Title: Small ribosomal subunit protein eS27y (RPS27B), Arabidopsis thaliana

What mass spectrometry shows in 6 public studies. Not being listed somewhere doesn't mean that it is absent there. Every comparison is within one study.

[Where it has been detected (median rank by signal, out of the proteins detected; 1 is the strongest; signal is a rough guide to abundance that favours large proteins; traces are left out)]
- leaf | no. 800 of 3100 (4 studies, 440 to 1500)
- leaf epidermis (Arabidopsis thaliana with Fusarium graminearum) | no. 2000 of 3600 (1 study)
- leaf epidermis | no. 2100 of 3700 (1 study)

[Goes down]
- Arabidopsis thaliana plants; nitrogen starvation vs control with nitrogen, in atg5 knockout: 1.6-fold (n=4)
- Arabidopsis thaliana plants; nitrogen starvation vs control with nitrogen, in atg8 nine-gene mutant: 1.5-fold (n=4)